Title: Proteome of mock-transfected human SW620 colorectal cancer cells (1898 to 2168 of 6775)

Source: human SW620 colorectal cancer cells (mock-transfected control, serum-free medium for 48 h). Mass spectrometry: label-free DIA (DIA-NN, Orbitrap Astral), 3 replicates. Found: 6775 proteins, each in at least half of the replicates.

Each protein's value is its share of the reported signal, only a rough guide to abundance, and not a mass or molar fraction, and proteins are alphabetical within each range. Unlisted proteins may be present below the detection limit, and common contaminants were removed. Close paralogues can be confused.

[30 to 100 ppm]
  AACS (Acetoacetyl-CoA synthetase)
  AAGAB (Alpha- and gamma-adaptin-binding protein p34)
  ABCB7 (Iron-sulfur clusters transporter ABCB7, mitochondrial)
  ABHD11 (sn-1-specific diacylglycerol lipase ABHD11)
  ACACA (Acetyl-CoA carboxylase 1)
  ACY1 (Aminoacylase-1)
  ADI1 (Acireductone dioxygenase)
  ADPRS (ADP-ribosylhydrolase ARH3)
  ADRM1 (Proteasomal ubiquitin receptor ADRM1)
  AIFM2 (Ferroptosis suppressor protein 1)
  AKT2 (RAC-beta serine/threonine-protein kinase)
  ALDH3A2 (Aldehyde dehydrogenase family 3 member A2)
  AMPD2 (AMP deaminase 2)
  ANXA6 (Annexin A6)
  AP3B1 (AP-3 complex subunit beta-1)
  AQR (RNA helicase aquarius)
  ARFGAP1 (ADP-ribosylation factor GTPase-activating protein 1)
  ARHGAP17 (Rho GTPase-activating protein 17)
  ARHGEF7 (Rho guanine nucleotide exchange factor 7)
  ARIH1 (E3 ubiquitin-protein ligase ARIH1)
  ARL2BP (ADP-ribosylation factor-like protein 2-binding protein)
  ARMC6 (Armadillo repeat-containing protein 6)
  ATP13A1 (Endoplasmic reticulum transmembrane helix translocase)
  ATP6V1H (V-type proton ATPase subunit H)
  ATP7A (Copper-transporting ATPase 1)
  B2M (Beta-2-microglobulin)
  BAG6 (Large proline-rich protein BAG6)
  BCAR1 (Breast cancer anti-estrogen resistance protein 1)
  BCKDHA (2-oxoisovalerate dehydrogenase subunit alpha, mitochondrial)
  BCL2L1 (Bcl-2-like protein 1)
  C11orf68 (UPF0696 protein C11orf68)
  CAT (Catalase)
  CCDC50 (Coiled-coil domain-containing protein 50)
  CCNA2 (Cyclin-A2)
  CCNB1 (G2/mitotic-specific cyclin-B1)
  CCZ1B/CCZ1 (Vacuolar fusion protein CCZ1 homolog B)
  CDCP1 (CUB domain-containing protein 1)
  CDH1 (Cadherin-1)
  CDK5RAP3 (CDK5 regulatory subunit-associated protein 3)
  CEBPZ (CCAAT/enhancer-binding protein zeta)
  CHEK1 (Serine/threonine-protein kinase Chk1)
  CLPP (ATP-dependent Clp protease proteolytic subunit, mitochondrial)
  CLYBL (Citramalyl-CoA lyase, mitochondrial)
  CMSS1 (Protein CMSS1)
  CNOT1 (CCR4-NOT transcription complex subunit 1)
  CNOT3 (CCR4-NOT transcription complex subunit 3)
  COA7 (Cytochrome c oxidase assembly factor 7)
  COMT (Catechol O-methyltransferase)
  CPSF2 (Cleavage and polyadenylation specificity factor subunit 2)
  CPT2 (Carnitine O-palmitoyltransferase 2, mitochondrial)
  CSRP1 (Cysteine and glycine-rich protein 1)
  CSTB (Cystatin-B)
  CTSA (Lysosomal protective protein)
  DCTN1 (Dynactin subunit 1)
  DDI2 (Protein DDI1 homolog 2)
  DDX49 (Probable ATP-dependent RNA helicase DDX49)
  DDX54 (ATP-dependent RNA helicase DDX54)
  DDX56 (Probable ATP-dependent RNA helicase DDX56)
  DHX30 (ATP-dependent RNA helicase DHX30)
  DNAJC11 (DnaJ homolog subfamily C member 11)
  DNAJC16 (DnaJ homolog subfamily C member 16)
  DNPEP (Aspartyl aminopeptidase)
  DRAP1 (Dr1-associated corepressor)
  DUS3L (tRNA-dihydrouridine(47) synthase [NAD(P)(+)]-like)
  ECI2 (Enoyl-CoA delta isomerase 2)
  ECPAS (Proteasome adapter and scaffold protein ECM29)
  EIF2AK2 (Interferon-induced, double-stranded RNA-activated protein kinase)
  EIF2B3 (Translation initiation factor eIF2B subunit gamma)
  EIF2B5 (Translation initiation factor eIF2B subunit epsilon)
  EMC7 (Endoplasmic reticulum membrane protein complex subunit 7)
  EMG1 (Ribosomal RNA small subunit methyltransferase NEP1)
  EML1 (Echinoderm microtubule-associated protein-like 1)
  ENY2 (Transcription and mRNA export factor ENY2)
  EPB41 (Protein 4.1)
  EPHX1 (Epoxide hydrolase 1)
  EPS8L2 (Epidermal growth factor receptor kinase substrate 8-like protein 2)
  ERGIC1 (Endoplasmic reticulum-Golgi intermediate compartment protein 1)
  ERGIC3 (Endoplasmic reticulum-Golgi intermediate compartment protein 3)
  EXOC3 (Exocyst complex component 3)
  EXOC7 (Exocyst complex component 7)
  EXOSC5 (Exosome complex component RRP46)
  EXOSC9 (Exosome complex component RRP45)
  F11R (Junctional adhesion molecule A)
  FNTA (Protein farnesyltransferase/geranylgeranyltransferase type-1 subunit alpha)
  FUCA2 (Plasma alpha-L-fucosidase)
  GDI1 (Rab GDP dissociation inhibitor alpha)
  GGA2 (ADP-ribosylation factor-binding protein GGA2)
  GNA11 (Guanine nucleotide-binding protein subunit alpha-11)
  GNA13 (Guanine nucleotide-binding protein subunit alpha-13)
  GTF2B (Transcription initiation factor IIB)
  GTF2F1 (General transcription factor IIF subunit 1)
  GTF3C2 (General transcription factor 3C polypeptide 2)
  GTPBP4 (GTP-binding protein 4)
  HCCS (Holocytochrome c-type synthase)
  HEATR1 (HEAT repeat-containing protein 1)
  HNRNPLL (Heterogeneous nuclear ribonucleoprotein L-like)
  HOOK1 (Protein Hook homolog 1)
  IPO9 (Importin-9)
  ISCU (Iron-sulfur cluster assembly enzyme ISCU)
  ITPRID2 (Protein ITPRID2)
  IWS1 (Protein IWS1 homolog)
  JAK1 (Tyrosine-protein kinase JAK1)
  KDM1A (Lysine-specific histone demethylase 1A)
  KIF20B (Kinesin-like protein KIF20B)
  KIFBP (KIF-binding protein)
  KLC1 (Kinesin light chain 1)
  KLC4 (Kinesin light chain 4)
  KNTC1 (Kinetochore-associated protein 1)
  LARS2 (Leucine--tRNA ligase, mitochondrial)
  LCLAT1 (Lysocardiolipin acyltransferase 1)
  LIG1 (DNA ligase 1)
  LNPEP (Leucyl-cystinyl aminopeptidase)
  LPCAT3 (Lysophospholipid acyltransferase 5)
  LRPAP1 (Alpha-2-macroglobulin receptor-associated protein)
  M6PR (Cation-dependent mannose-6-phosphate receptor)
  MACC1 (Metastasis-associated in colon cancer protein 1)
  MAIP1 (m-AAA protease-interacting protein 1, mitochondrial)
  MARK2 (Serine/threonine-protein kinase MARK2)
  MDN1 (Midasin)
  MEMO1 (Protein MEMO1)
  METTL16 (RNA N(6)-adenosine-methyltransferase METTL16)
  MICOS13 (MICOS complex subunit MIC13)
  MLKL (Mixed lineage kinase domain-like protein)
  MORF4L1 (Mortality factor 4-like protein 1)
  MRE11 (Double-strand break repair protein MRE11)
  MRPL18 (Large ribosomal subunit protein uL18m)
  MRPL41 (Large ribosomal subunit protein mL41)
  MRPL44 (Large ribosomal subunit protein mL44)
  MRPL53 (Large ribosomal subunit protein mL53)
  MRPL55 (Large ribosomal subunit protein mL55)
  MTCH1 (Mitochondrial carrier homolog 1)
  MYO1E (Unconventional myosin-Ie)
  MYO6 (Unconventional myosin-VI)
  NARS2 (Asparaginyl-tRNA synthetase)
  NDUFA7 (NADH dehydrogenase [ubiquinone] 1 alpha subcomplex subunit 7)
  NDUFAF1 (Complex I intermediate-associated protein 30, mitochondrial)
  NELFCD (Negative elongation factor C/D)
  NIFK (MKI67 FHA domain-interacting nucleolar phosphoprotein)
  NIPBL (Nipped-B-like protein)
  NIPSNAP3A (Protein NipSnap homolog 3A)
  NLN (Neurolysin, mitochondrial)
  NOC4L (Nucleolar complex protein 4 homolog)
  NOSIP (Nitric oxide synthase-interacting protein)
  NUCB2 (Nucleobindin-2)
  NUDCD2 (NudC domain-containing protein 2)
  NUDT19 (Acyl-coenzyme A diphosphatase NUDT19)
  NUP107 (Nuclear pore complex protein Nup107)
  NUP43 (Nucleoporin Nup43)
  NUP50 (Nuclear pore complex protein Nup50)
  NUP62 (Nuclear pore glycoprotein p62)
  OGFOD1 (Prolyl 3-hydroxylase OGFOD1)
  OSBPL8 (Oxysterol-binding protein-related protein 8)
  OXSR1 (Serine/threonine-protein kinase OSR1)
  P4HA1 (Prolyl 4-hydroxylase subunit alpha-1)
  PACSIN3 (Protein kinase C and casein kinase substrate in neurons protein 3)
  PARVA (Alpha-parvin)
  PDCD11 (Protein RRP5 homolog)
  PDS5B (Sister chromatid cohesion protein PDS5 homolog B)
  PDXDC1 (Pyridoxal-dependent decarboxylase domain-containing protein 1)
  PDXP (Chronophin)
  PFDN6 (Prefoldin subunit 6)
  PGP (Glycerol-3-phosphate phosphatase)
  PGRMC2 (Membrane-associated progesterone receptor component 2)
  PHAX (Phosphorylated adapter RNA export protein)
  PIR (Pirin)
  PITRM1 (Presequence protease, mitochondrial)
  PKP2 (Plakophilin-2)
  POLD3 (DNA polymerase delta subunit 3)
  POLR1B (DNA-directed RNA polymerase I subunit RPA2)
  POLR2H (DNA-directed RNA polymerases I, II, and III subunit RPABC3)
  PPP1R8 (Nuclear inhibitor of protein phosphatase 1)
  PPP5C (Serine/threonine-protein phosphatase 5)
  PPP6R3 (Serine/threonine-protein phosphatase 6 regulatory subunit 3)
  PRAF2 (PRA1 family protein 2)
  PRCP (Lysosomal Pro-X carboxypeptidase)
  PRIM1 (DNA primase small subunit)
  PRKACA (cAMP-dependent protein kinase catalytic subunit alpha)
  PRKAG1 (5'-AMP-activated protein kinase subunit gamma-1)
  PRNP (Major prion protein)
  PRP4K (Serine/threonine-protein kinase PRP4 homolog)
  PRPS2 (Ribose-phosphate pyrophosphokinase 2)
  PRRC2A (Protein PRRC2A)
  PSMB4 (Proteasome subunit beta type-4)
  PTCD3 (Small ribosomal subunit protein mS39)
  PTDSS2 (Phosphatidylserine synthase 2)
  PTGR2 (Prostaglandin reductase 2)
  PTK7 (Inactive tyrosine-protein kinase 7)
  PTP4A1 (Protein tyrosine phosphatase type IVA 1)
  PTPN2 (Tyrosine-protein phosphatase non-receptor type 2)
  PUM1 (Pumilio homolog 1)
  PUM3 (Pumilio homolog 3)
  QSOX2 (Sulfhydryl oxidase 2)
  QTRT1 (Queuine tRNA-ribosyltransferase catalytic subunit 1)
  RAB20 (Ras-related protein Rab-20)
  RABGEF1 (Rab5 GDP/GTP exchange factor)
  RABL6 (Rab-like protein 6)
  RAD50 (DNA repair protein RAD50)
  RASAL1 (RasGAP-activating-like protein 1)
  RBMX2 (RNA-binding motif protein, X-linked 2)
  REPIN1 (DNA-binding protein REPIN1)
  RER1 (Protein RER1)
  RNASEH2B (Ribonuclease H2 subunit B)
  RPP38 (Ribonuclease P protein subunit p38)
  RRAS2 (Ras-related protein R-Ras2)
  RRP1 (Ribosomal RNA processing protein 1 homolog A)
  RRP8 (Ribosomal RNA-processing protein 8)
  RSU1 (Ras suppressor protein 1)
  RTCA (RNA 3'-terminal phosphate cyclase)
  RWDD1 (RWD domain-containing protein 1)
  S100A16 (Protein S100-A16)
  SACM1L (Phosphatidylinositol-3-phosphatase SAC1)
  SCAF11 (Protein SCAF11)
  SCO1 (Protein SCO1 homolog, mitochondrial)
  SCO2 (Protein SCO2 homolog, mitochondrial)
  SDAD1 (Protein SDA1 homolog)
  SDE2 (Splicing regulator SDE2)
  SERPINB6 (Serpin B6)
  SGPL1 (Sphingosine-1-phosphate lyase 1)
  SH3GL1 (Endophilin-A2)
  SH3GLB1 (Endophilin-B1)
  SH3GLB2 (Endophilin-B2)
  SHPK (Sedoheptulokinase)
  SKIC3 (Superkiller complex protein 3)
  SLC12A2 (Solute carrier family 12 member 2)
  SLC7A6OS (Probable RNA polymerase II nuclear localization protein SLC7A6OS)
  SLIT1 (Slit homolog 1 protein)
  SMARCA5 (SWI/SNF-related matrix-associated actin-dependent regulator of chromatin subfamily A member 5)
  SMARCB1 (SWI/SNF-related matrix-associated actin-dependent regulator of chromatin subfamily B member 1)
  SMARCD2 (SWI/SNF-related matrix-associated actin-dependent regulator of chromatin subfamily D member 2)
  SMARCE1 (SWI/SNF-related matrix-associated actin-dependent regulator of chromatin subfamily E member 1)
  SMC2 (Structural maintenance of chromosomes protein 2)
  SMG6 (Telomerase-binding protein EST1A)
  SNX1 (Sorting nexin-1)
  SNX5 (Sorting nexin-5)
  SPRYD4 (SPRY domain-containing protein 4)
  SSRP1 (FACT complex subunit SSRP1)
  SWAP70 (Switch-associated protein 70)
  SYMPK (Symplekin)
  SYPL1 (Synaptophysin-like protein 1)
  TAPBP (Tapasin)
  TERF2 (Telomeric repeat-binding factor 2)
  TEX10 (Testis-expressed protein 10)
  TFB1M (Dimethyladenosine transferase 1, mitochondrial)
  TJP1 (Tight junction protein 1)
  TMED1 (Transmembrane emp24 domain-containing protein 1)
  TMEM11 (Transmembrane protein 11, mitochondrial)
  TMEM30A (Cell cycle control protein 50A)
  TMX3 (Protein disulfide-isomerase TMX3)
  TNKS1BP1 (182 kDa tankyrase-1-binding protein)
  TP53BP2 (Apoptosis-stimulating of p53 protein 2)
  TPX2 (Targeting protein for Xklp2)
  TRNT1 (CCA tRNA nucleotidyltransferase 1, mitochondrial)
  TSSC4 (U5 small nuclear ribonucleoprotein TSSC4)
  TTN (Titin)
  TUBB3 (Tubulin beta-3 chain)
  TWF2 (Twinfilin-2)
  TXNDC9 (Thioredoxin domain-containing protein 9)
  UBA5 (Ubiquitin-like modifier-activating enzyme 5)
  UBAP2L (Ubiquitin-associated protein 2-like)
  UBE2O ((E3-independent) E2 ubiquitin-conjugating enzyme)
  UBR4 (E3 ubiquitin-protein ligase UBR4)
  UFC1 (Ubiquitin-fold modifier-conjugating enzyme 1)
  UQCC1 (Ubiquinol-cytochrome c reductase complex assembly factor 1)
  USP22 (Ubiquitin carboxyl-terminal hydrolase 22)
  UTP3 (Something about silencing protein 10)
  VAMP8 (Vesicle-associated membrane protein 8)
  VPS36 (Vacuolar protein-sorting-associated protein 36)
  WWC3 (Protein WWC3)
  XPNPEP1 (Xaa-Pro aminopeptidase 1)
  ZC3HAV1 (Zinc finger CCCH-type antiviral protein 1)
  ZNF106 (Zinc finger protein 106)